## Gallus gallus CSPG4 Chondroitin sulfate proteoglycan 4

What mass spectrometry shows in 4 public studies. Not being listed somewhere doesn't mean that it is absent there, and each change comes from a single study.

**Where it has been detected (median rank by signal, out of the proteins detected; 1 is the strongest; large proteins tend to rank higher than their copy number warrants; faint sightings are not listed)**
embryonic fibroblasts	rank 130 of 2300 (1 study)
skeletal muscle	rank 540 of 1000 (1 study)
blood plasma	rank 450 of 660 (1 study)
brain	rank 3700 of 6300 (1 study)